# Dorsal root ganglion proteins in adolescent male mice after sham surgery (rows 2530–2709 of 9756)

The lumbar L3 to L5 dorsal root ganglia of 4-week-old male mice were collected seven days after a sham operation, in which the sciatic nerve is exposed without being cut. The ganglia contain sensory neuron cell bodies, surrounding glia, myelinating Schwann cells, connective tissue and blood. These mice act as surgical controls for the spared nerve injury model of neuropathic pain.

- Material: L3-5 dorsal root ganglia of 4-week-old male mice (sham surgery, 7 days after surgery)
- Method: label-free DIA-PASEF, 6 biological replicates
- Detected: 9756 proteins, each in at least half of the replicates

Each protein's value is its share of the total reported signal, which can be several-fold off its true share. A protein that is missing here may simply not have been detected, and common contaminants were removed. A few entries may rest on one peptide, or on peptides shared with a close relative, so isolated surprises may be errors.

{"gene name": "Bphl", "protein name": "Serine hydrolase BPHL", "abundance (ppm)": 71, "found in": "6/6"}
{"gene name": "Chp1", "protein name": "Calcineurin B homologous protein 1", "abundance (ppm)": 71, "found in": "6/6"}
{"gene name": "Vwf", "protein name": "von Willebrand factor", "abundance (ppm)": 71, "found in": "6/6"}
{"gene name": "Plaat3", "protein name": "Phospholipase A and acyltransferase 3", "abundance (ppm)": 71, "found in": "6/6"}
{"gene name": "Clybl", "protein name": "Citramalyl-CoA lyase, mitochondrial", "abundance (ppm)": 71, "found in": "6/6"}
{"gene name": "Nedd8", "protein name": "Ubiquitin-like protein NEDD8", "abundance (ppm)": 71, "found in": "6/6"}
{"gene name": "Nek1", "protein name": "Serine/threonine-protein kinase Nek1", "abundance (ppm)": 71, "found in": "6/6"}
{"gene name": "Hsd17b8", "protein name": "(3R)-3-hydroxyacyl-CoA dehydrogenase", "abundance (ppm)": 71, "found in": "6/6"}
{"gene name": "Phkg2", "protein name": "Phosphorylase b kinase gamma catalytic chain, liver/testis isoform", "abundance (ppm)": 71, "found in": "6/6"}
{"gene name": "Elmo1/Elmo2", "protein name": "Engulfment and cell motility protein 1", "abundance (ppm)": 71, "found in": "6/6"}
{"gene name": "Vps18", "protein name": "Vacuolar protein sorting-associated protein 18 homolog", "abundance (ppm)": 71, "found in": "6/6"}
{"gene name": "Atp5mpl", "protein name": "", "abundance (ppm)": 71, "found in": "4/6"}
{"gene name": "Cdc34/Ube2r2", "protein name": "Ubiquitin-conjugating enzyme E2 R1", "abundance (ppm)": 71, "found in": "6/6"}
{"gene name": "Ranbp3", "protein name": "Ran-binding protein 3", "abundance (ppm)": 71, "found in": "6/6"}
{"gene name": "Prmt5", "protein name": "Protein arginine N-methyltransferase 5", "abundance (ppm)": 71, "found in": "6/6"}
{"gene name": "Tor1aip1", "protein name": "Torsin-1A-interacting protein 1", "abundance (ppm)": 71, "found in": "6/6"}
{"gene name": "Prkacb", "protein name": "cAMP-dependent protein kinase catalytic subunit beta", "abundance (ppm)": 71, "found in": "6/6"}
{"gene name": "Gmpr2", "protein name": "GMP reductase 2", "abundance (ppm)": 71, "found in": "6/6"}
{"gene name": "Abracl", "protein name": "Costars family protein ABRACL", "abundance (ppm)": 71, "found in": "6/6"}
{"gene name": "Dnajc8", "protein name": "DnaJ homolog subfamily C member 8", "abundance (ppm)": 71, "found in": "6/6"}
{"gene name": "Rpa1", "protein name": "Replication protein A 70 kDa DNA-binding subunit", "abundance (ppm)": 71, "found in": "6/6"}
{"gene name": "Egfr", "protein name": "Epidermal growth factor receptor", "abundance (ppm)": 71, "found in": "6/6"}
{"gene name": "Ykt6", "protein name": "Synaptobrevin homolog YKT6", "abundance (ppm)": 71, "found in": "6/6"}
{"gene name": "Celf1", "protein name": "CUGBP Elav-like family member 1", "abundance (ppm)": 70, "found in": "6/6"}
{"gene name": "Nrdc", "protein name": "Nardilysin", "abundance (ppm)": 70, "found in": "6/6"}
{"gene name": "Grhpr", "protein name": "Glyoxylate reductase/hydroxypyruvate reductase", "abundance (ppm)": 70, "found in": "6/6"}
{"gene name": "Pnpla8", "protein name": "Calcium-independent phospholipase A2-gamma", "abundance (ppm)": 70, "found in": "6/6"}
{"gene name": "Mob1a/Mob1b", "protein name": "MOB kinase activator 1A", "abundance (ppm)": 70, "found in": "6/6"}
{"gene name": "Ighg2b", "protein name": "Immunoglobulin heavy constant gamma 2B", "abundance (ppm)": 70, "found in": "6/6"}
{"gene name": "Luc7l3", "protein name": "Luc7-like protein 3", "abundance (ppm)": 70, "found in": "6/6"}
{"gene name": "Washc5", "protein name": "WASH complex subunit 5", "abundance (ppm)": 70, "found in": "6/6"}
{"gene name": "Uba3", "protein name": "NEDD8-activating enzyme E1 catalytic subunit", "abundance (ppm)": 70, "found in": "6/6"}
{"gene name": "Spart", "protein name": "Spartin", "abundance (ppm)": 70, "found in": "6/6"}
{"gene name": "Adss2", "protein name": "Adenylosuccinate synthetase isozyme 2", "abundance (ppm)": 70, "found in": "6/6"}
{"gene name": "Mia3", "protein name": "Transport and Golgi organization protein 1 homolog", "abundance (ppm)": 70, "found in": "6/6"}
{"gene name": "Spag9", "protein name": "C-Jun-amino-terminal kinase-interacting protein 4", "abundance (ppm)": 70, "found in": "6/6"}
{"gene name": "Sart3", "protein name": "Spliceosome associated factor 3, U4/U6 recycling protein", "abundance (ppm)": 70, "found in": "6/6"}
{"gene name": "Ggt7", "protein name": "Glutathione hydrolase 7", "abundance (ppm)": 70, "found in": "6/6"}
{"gene name": "Ube2k", "protein name": "Ubiquitin-conjugating enzyme E2 K", "abundance (ppm)": 70, "found in": "6/6"}
{"gene name": "Snrpb2", "protein name": "U2 small nuclear ribonucleoprotein B''", "abundance (ppm)": 70, "found in": "6/6"}
{"gene name": "Sec11c", "protein name": "Signal peptidase complex catalytic subunit SEC11C", "abundance (ppm)": 70, "found in": "6/6"}
{"gene name": "Trnt1", "protein name": "CCA tRNA nucleotidyltransferase 1, mitochondrial", "abundance (ppm)": 70, "found in": "6/6"}
{"gene name": "Smarca5", "protein name": "SWI/SNF-related matrix-associated actin-dependent regulator of chromatin subfamily A member 5", "abundance (ppm)": 70, "found in": "6/6"}
{"gene name": "Mrpl16", "protein name": "Large ribosomal subunit protein uL16m", "abundance (ppm)": 70, "found in": "6/6"}
{"gene name": "Recql", "protein name": "ATP-dependent DNA helicase Q1", "abundance (ppm)": 70, "found in": "6/6"}
{"gene name": "Pdlim5", "protein name": "PDZ and LIM domain protein 5", "abundance (ppm)": 70, "found in": "6/6"}
{"gene name": "Mccc2", "protein name": "Methylcrotonoyl-CoA carboxylase beta chain, mitochondrial", "abundance (ppm)": 70, "found in": "6/6"}
{"gene name": "Dcaf7", "protein name": "DDB1- and CUL4-associated factor 7", "abundance (ppm)": 70, "found in": "6/6"}
{"gene name": "Sf3a2", "protein name": "Splicing factor 3A subunit 2", "abundance (ppm)": 70, "found in": "6/6"}
{"gene name": "Cfap20", "protein name": "Cilia- and flagella-associated protein 20", "abundance (ppm)": 70, "found in": "6/6"}
{"gene name": "Ctnnal1", "protein name": "Alpha-catulin", "abundance (ppm)": 70, "found in": "6/6"}
{"gene name": "Fn3krp", "protein name": "Ketosamine-3-kinase", "abundance (ppm)": 70, "found in": "6/6"}
{"gene name": "Msi2", "protein name": "RNA-binding protein Musashi homolog 2", "abundance (ppm)": 69, "found in": "6/6"}
{"gene name": "B3gat3", "protein name": "Galactosylgalactosylxylosylprotein 3-beta-glucuronosyltransferase 3", "abundance (ppm)": 69, "found in": "6/6"}
{"gene name": "Mien1", "protein name": "Migration and invasion enhancer 1", "abundance (ppm)": 69, "found in": "6/6"}
{"gene name": "Smap", "protein name": "Small acidic protein", "abundance (ppm)": 69, "found in": "6/6"}
{"gene name": "Ptgr2", "protein name": "Prostaglandin reductase 2", "abundance (ppm)": 69, "found in": "6/6"}
{"gene name": "Pmpca", "protein name": "Mitochondrial-processing peptidase subunit alpha", "abundance (ppm)": 69, "found in": "6/6"}
{"gene name": "Thoc6", "protein name": "THO complex subunit 6 homolog", "abundance (ppm)": 69, "found in": "6/6"}
{"gene name": "Znf787", "protein name": "Zinc finger protein 787", "abundance (ppm)": 69, "found in": "6/6"}
{"gene name": "Snx9", "protein name": "Sorting nexin-9", "abundance (ppm)": 69, "found in": "6/6"}
{"gene name": "Cux1", "protein name": "", "abundance (ppm)": 69, "found in": "6/6"}
{"gene name": "Psmd9", "protein name": "26S proteasome non-ATPase regulatory subunit 9", "abundance (ppm)": 69, "found in": "6/6"}
{"gene name": "Hmgcl", "protein name": "Hydroxymethylglutaryl-CoA lyase, mitochondrial", "abundance (ppm)": 69, "found in": "6/6"}
{"gene name": "Ado", "protein name": "2-aminoethanethiol dioxygenase", "abundance (ppm)": 69, "found in": "6/6"}
{"gene name": "Pals1", "protein name": "Protein PALS1", "abundance (ppm)": 69, "found in": "6/6"}
{"gene name": "Specc1l", "protein name": "Cytospin-A", "abundance (ppm)": 69, "found in": "6/6"}
{"gene name": "Pi4ka", "protein name": "Phosphatidylinositol 4-kinase alpha", "abundance (ppm)": 69, "found in": "6/6"}
{"gene name": "Sf3a3", "protein name": "Splicing factor 3A subunit 3", "abundance (ppm)": 69, "found in": "6/6"}
{"gene name": "Galk1", "protein name": "Galactokinase", "abundance (ppm)": 69, "found in": "6/6"}
{"gene name": "Pfdn2", "protein name": "Prefoldin subunit 2", "abundance (ppm)": 69, "found in": "6/6"}
{"gene name": "Pex5l", "protein name": "PEX5-related protein", "abundance (ppm)": 69, "found in": "6/6"}
{"gene name": "Ngp", "protein name": "Neutrophilic granule protein", "abundance (ppm)": 69, "found in": "6/6"}
{"gene name": "Tcp11l1", "protein name": "T-complex protein 11-like protein 1", "abundance (ppm)": 69, "found in": "6/6"}
{"gene name": "Pitrm1", "protein name": "Presequence protease, mitochondrial", "abundance (ppm)": 69, "found in": "6/6"}
{"gene name": "Fut8", "protein name": "Alpha-(1,6)-fucosyltransferase", "abundance (ppm)": 69, "found in": "6/6"}
{"gene name": "Ak2", "protein name": "Adenylate kinase 2, mitochondrial", "abundance (ppm)": 69, "found in": "6/6"}
{"gene name": "Cfd", "protein name": "Complement factor D", "abundance (ppm)": 69, "found in": "6/6"}
{"gene name": "Papss1", "protein name": "Bifunctional 3'-phosphoadenosine 5'-phosphosulfate synthase 1", "abundance (ppm)": 69, "found in": "6/6"}
{"gene name": "Fbxo7", "protein name": "F-box only protein 7", "abundance (ppm)": 69, "found in": "6/6"}
{"gene name": "Ublcp1", "protein name": "Ubiquitin-like domain-containing CTD phosphatase 1", "abundance (ppm)": 69, "found in": "6/6"}
{"gene name": "Stxbp3", "protein name": "Syntaxin-binding protein 3", "abundance (ppm)": 69, "found in": "6/6"}
{"gene name": "Stmn3", "protein name": "Stathmin-3", "abundance (ppm)": 69, "found in": "6/6"}
{"gene name": "Syn1", "protein name": "Synapsin-1", "abundance (ppm)": 69, "found in": "6/6"}
{"gene name": "Srp9", "protein name": "Signal recognition particle 9 kDa protein", "abundance (ppm)": 69, "found in": "6/6"}
{"gene name": "Itsn2", "protein name": "Intersectin-2", "abundance (ppm)": 68, "found in": "6/6"}
{"gene name": "Kank2", "protein name": "KN motif and ankyrin repeat domain-containing protein 2", "abundance (ppm)": 68, "found in": "6/6"}
{"gene name": "Dut", "protein name": "Deoxyuridine 5'-triphosphate nucleotidohydrolase", "abundance (ppm)": 68, "found in": "6/6"}
{"gene name": "Erap1", "protein name": "Endoplasmic reticulum aminopeptidase 1", "abundance (ppm)": 68, "found in": "6/6"}
{"gene name": "Oscp1", "protein name": "Protein OSCP1", "abundance (ppm)": 68, "found in": "6/6"}
{"gene name": "Sec23b", "protein name": "Protein transport protein Sec23B", "abundance (ppm)": 68, "found in": "6/6"}
{"gene name": "Dcakd", "protein name": "Dephospho-CoA kinase domain-containing protein", "abundance (ppm)": 68, "found in": "6/6"}
{"gene name": "Kirrel1", "protein name": "Kin of IRRE-like protein 1", "abundance (ppm)": 68, "found in": "6/6"}
{"gene name": "Ubtf", "protein name": "Nucleolar transcription factor 1", "abundance (ppm)": 68, "found in": "6/6"}
{"gene name": "Lypla1", "protein name": "Acyl-protein thioesterase 1", "abundance (ppm)": 68, "found in": "6/6"}
{"gene name": "Cts8/Ctsl", "protein name": "Cathepsin 8", "abundance (ppm)": 68, "found in": "6/6"}
{"gene name": "Marchf5", "protein name": "E3 ubiquitin-protein ligase MARCHF5", "abundance (ppm)": 68, "found in": "6/6"}
{"gene name": "Colgalt1", "protein name": "Procollagen galactosyltransferase 1", "abundance (ppm)": 68, "found in": "6/6"}
{"gene name": "Atg3", "protein name": "Ubiquitin-like-conjugating enzyme ATG3", "abundance (ppm)": 68, "found in": "6/6"}
{"gene name": "Rab4a/Rab4b", "protein name": "Ras-related protein Rab-4A", "abundance (ppm)": 68, "found in": "6/6"}
{"gene name": "Ankrd46", "protein name": "Ankyrin repeat domain-containing protein 46", "abundance (ppm)": 68, "found in": "6/6"}
{"gene name": "Gtf3c1", "protein name": "General transcription factor 3C polypeptide 1", "abundance (ppm)": 68, "found in": "6/6"}
{"gene name": "Rasa3", "protein name": "Ras GTPase-activating protein 3", "abundance (ppm)": 68, "found in": "6/6"}
{"gene name": "Supt6h", "protein name": "Transcription elongation factor SPT6", "abundance (ppm)": 68, "found in": "6/6"}
{"gene name": "Arfgef3", "protein name": "Brefeldin A-inhibited guanine nucleotide-exchange protein 3", "abundance (ppm)": 68, "found in": "6/6"}
{"gene name": "Ap3m1", "protein name": "AP-3 complex subunit mu-1", "abundance (ppm)": 68, "found in": "6/6"}
{"gene name": "Ide", "protein name": "Insulin-degrading enzyme", "abundance (ppm)": 68, "found in": "6/6"}
{"gene name": "Cand2", "protein name": "Cullin-associated NEDD8-dissociated protein 2", "abundance (ppm)": 68, "found in": "6/6"}
{"gene name": "Psme4", "protein name": "Proteasome activator complex subunit 4", "abundance (ppm)": 68, "found in": "6/6"}
{"gene name": "Arsa", "protein name": "Arylsulfatase A", "abundance (ppm)": 68, "found in": "6/6"}
{"gene name": "Vta1", "protein name": "Vacuolar protein sorting-associated protein VTA1 homolog", "abundance (ppm)": 68, "found in": "6/6"}
{"gene name": "Chd4/Chd5", "protein name": "Chromodomain-helicase-DNA-binding protein 4", "abundance (ppm)": 68, "found in": "6/6"}
{"gene name": "Uchl3", "protein name": "Ubiquitin carboxyl-terminal hydrolase isozyme L3", "abundance (ppm)": 68, "found in": "6/6"}
{"gene name": "Hint2", "protein name": "Adenosine 5'-monophosphoramidase HINT2", "abundance (ppm)": 67, "found in": "6/6"}
{"gene name": "Ntm", "protein name": "Neurotrimin", "abundance (ppm)": 67, "found in": "6/6"}
{"gene name": "Srgap1/Srgap2", "protein name": "SLIT-ROBO Rho GTPase-activating protein 1", "abundance (ppm)": 67, "found in": "6/6"}
{"gene name": "Wipi2", "protein name": "WD repeat domain phosphoinositide-interacting protein 2", "abundance (ppm)": 67, "found in": "6/6"}
{"gene name": "Kcna1", "protein name": "Potassium voltage-gated channel subfamily A member 1", "abundance (ppm)": 67, "found in": "6/6"}
{"gene name": "Actl6a", "protein name": "Actin-like protein 6A", "abundance (ppm)": 67, "found in": "6/6"}
{"gene name": "Tmtc3", "protein name": "Protein O-mannosyl-transferase TMTC3", "abundance (ppm)": 67, "found in": "6/6"}
{"gene name": "Ormdl2/Ormdl3", "protein name": "ORM1-like protein 2", "abundance (ppm)": 67, "found in": "5/6"}
{"gene name": "Cpsf4", "protein name": "Cleavage and polyadenylation specificity factor subunit 4", "abundance (ppm)": 67, "found in": "6/6"}
{"gene name": "Rb1cc1", "protein name": "RB1-inducible coiled-coil protein 1", "abundance (ppm)": 67, "found in": "6/6"}
{"gene name": "Dnajc11", "protein name": "DnaJ homolog subfamily C member 11", "abundance (ppm)": 67, "found in": "6/6"}
{"gene name": "Dcun1d1", "protein name": "DCN1-like protein 1", "abundance (ppm)": 67, "found in": "6/6"}
{"gene name": "Serinc1", "protein name": "Serine incorporator 1", "abundance (ppm)": 67, "found in": "6/6"}
{"gene name": "Jup", "protein name": "Junction plakoglobin", "abundance (ppm)": 67, "found in": "6/6"}
{"gene name": "Acsl3", "protein name": "Fatty acid CoA ligase Acsl3", "abundance (ppm)": 67, "found in": "6/6"}
{"gene name": "Pdcd11", "protein name": "Protein RRP5 homolog", "abundance (ppm)": 67, "found in": "6/6"}
{"gene name": "Iah1", "protein name": "Isoamyl acetate-hydrolyzing esterase 1 homolog", "abundance (ppm)": 67, "found in": "6/6"}
{"gene name": "Mrps31", "protein name": "Small ribosomal subunit protein mS31", "abundance (ppm)": 67, "found in": "6/6"}
{"gene name": "Trim25", "protein name": "E3 ubiquitin/ISG15 ligase TRIM25", "abundance (ppm)": 67, "found in": "6/6"}
{"gene name": "Ptdss1", "protein name": "Phosphatidylserine synthase 1", "abundance (ppm)": 67, "found in": "6/6"}
{"gene name": "Nme3", "protein name": "Nucleoside diphosphate kinase 3", "abundance (ppm)": 67, "found in": "6/6"}
{"gene name": "Serhl", "protein name": "Serine hydrolase-like protein", "abundance (ppm)": 67, "found in": "6/6"}
{"gene name": "Gtf2h2", "protein name": "General transcription factor IIH subunit 2", "abundance (ppm)": 67, "found in": "6/6"}
{"gene name": "Nhp2", "protein name": "H/ACA ribonucleoprotein complex subunit 2", "abundance (ppm)": 67, "found in": "6/6"}
{"gene name": "Ttc9", "protein name": "Tetratricopeptide repeat protein 9A", "abundance (ppm)": 67, "found in": "6/6"}
{"gene name": "Pcnp", "protein name": "PEST proteolytic signal-containing nuclear protein", "abundance (ppm)": 67, "found in": "6/6"}
{"gene name": "Dnajb1", "protein name": "DnaJ homolog subfamily B member 1", "abundance (ppm)": 67, "found in": "6/6"}
{"gene name": "Sfxn5", "protein name": "Sideroflexin-5", "abundance (ppm)": 67, "found in": "6/6"}
{"gene name": "Tigar", "protein name": "Fructose-2,6-bisphosphatase TIGAR", "abundance (ppm)": 67, "found in": "6/6"}
{"gene name": "Tmem19", "protein name": "Transmembrane protein 19", "abundance (ppm)": 67, "found in": "6/6"}
{"gene name": "Tapbp", "protein name": "Tapasin", "abundance (ppm)": 67, "found in": "6/6"}
{"gene name": "Dkc1", "protein name": "H/ACA ribonucleoprotein complex subunit DKC1", "abundance (ppm)": 67, "found in": "6/6"}
{"gene name": "Map3k4", "protein name": "Mitogen-activated protein kinase kinase kinase 4", "abundance (ppm)": 67, "found in": "6/6"}
{"gene name": "Faf1", "protein name": "FAS-associated factor 1", "abundance (ppm)": 67, "found in": "6/6"}
{"gene name": "Erlec1", "protein name": "Endoplasmic reticulum lectin 1", "abundance (ppm)": 67, "found in": "6/6"}
{"gene name": "Fmnl1", "protein name": "Formin-like protein 1", "abundance (ppm)": 66, "found in": "6/6"}
{"gene name": "Rgcc", "protein name": "Regulator of cell cycle RGCC", "abundance (ppm)": 66, "found in": "6/6"}
{"gene name": "Agk", "protein name": "Acylglycerol kinase, mitochondrial", "abundance (ppm)": 66, "found in": "6/6"}
{"gene name": "Scd1/Scd2", "protein name": "Acyl-CoA desaturase 1", "abundance (ppm)": 66, "found in": "6/6"}
{"gene name": "Coasy", "protein name": "Bifunctional coenzyme A synthase", "abundance (ppm)": 66, "found in": "6/6"}
{"gene name": "Dnaja4", "protein name": "DnaJ homolog subfamily A member 4", "abundance (ppm)": 66, "found in": "6/6"}
{"gene name": "Oga", "protein name": "Protein O-GlcNAcase", "abundance (ppm)": 66, "found in": "6/6"}
{"gene name": "Pla2g7", "protein name": "Platelet-activating factor acetylhydrolase", "abundance (ppm)": 66, "found in": "6/6"}
{"gene name": "Eif5b", "protein name": "Eukaryotic translation initiation factor 5B", "abundance (ppm)": 66, "found in": "6/6"}
{"gene name": "Clcn6", "protein name": "H(+)/Cl(-) exchange transporter 6", "abundance (ppm)": 66, "found in": "6/6"}
{"gene name": "Tpsb2", "protein name": "Tryptase beta-2", "abundance (ppm)": 66, "found in": "6/6"}
{"gene name": "Pir", "protein name": "Pirin", "abundance (ppm)": 66, "found in": "6/6"}
{"gene name": "Armc1", "protein name": "Armadillo repeat-containing protein 1", "abundance (ppm)": 66, "found in": "6/6"}
{"gene name": "Kank4", "protein name": "KN motif and ankyrin repeat domain-containing protein 4", "abundance (ppm)": 66, "found in": "6/6"}
{"gene name": "Ptgfrn", "protein name": "Prostaglandin F2 receptor negative regulator", "abundance (ppm)": 66, "found in": "6/6"}
{"gene name": "Pfdn1", "protein name": "Prefoldin subunit 1", "abundance (ppm)": 66, "found in": "6/6"}
{"gene name": "Sdf4", "protein name": "45 kDa calcium-binding protein", "abundance (ppm)": 66, "found in": "6/6"}
{"gene name": "Ppfia2", "protein name": "Liprin-alpha-2", "abundance (ppm)": 66, "found in": "6/6"}
{"gene name": "Snrnp40", "protein name": "U5 small nuclear ribonucleoprotein 40 kDa protein", "abundance (ppm)": 66, "found in": "6/6"}
{"gene name": "Cyp20a1", "protein name": "Cytochrome P450 20A1", "abundance (ppm)": 66, "found in": "6/6"}
{"gene name": "Dpm1", "protein name": "Dolichol-phosphate mannosyltransferase subunit 1", "abundance (ppm)": 66, "found in": "6/6"}
{"gene name": "Tut7", "protein name": "Terminal uridylyltransferase 7", "abundance (ppm)": 66, "found in": "6/6"}
{"gene name": "Msrb2", "protein name": "Methionine-R-sulfoxide reductase B2, mitochondrial", "abundance (ppm)": 66, "found in": "6/6"}
{"gene name": "Gde1", "protein name": "Glycerophosphodiester phosphodiesterase 1", "abundance (ppm)": 66, "found in": "6/6"}
{"gene name": "Serping1", "protein name": "Plasma protease C1 inhibitor", "abundance (ppm)": 65, "found in": "6/6"}
{"gene name": "Ppp2cb", "protein name": "Serine/threonine-protein phosphatase 2A catalytic subunit beta isoform", "abundance (ppm)": 65, "found in": "6/6"}
{"gene name": "Slc9a6", "protein name": "Sodium/hydrogen exchanger 6", "abundance (ppm)": 65, "found in": "6/6"}
{"gene name": "Ctbp2", "protein name": "C-terminal-binding protein 2", "abundance (ppm)": 65, "found in": "6/6"}
{"gene name": "Mdc1", "protein name": "Mediator of DNA damage checkpoint protein 1", "abundance (ppm)": 65, "found in": "6/6"}
{"gene name": "Scamp5", "protein name": "Secretory carrier-associated membrane protein 5", "abundance (ppm)": 65, "found in": "6/6"}
{"gene name": "Nsun2", "protein name": "RNA cytosine C(5)-methyltransferase NSUN2", "abundance (ppm)": 65, "found in": "6/6"}
{"gene name": "Vps16", "protein name": "Vacuolar protein sorting-associated protein 16 homolog", "abundance (ppm)": 65, "found in": "6/6"}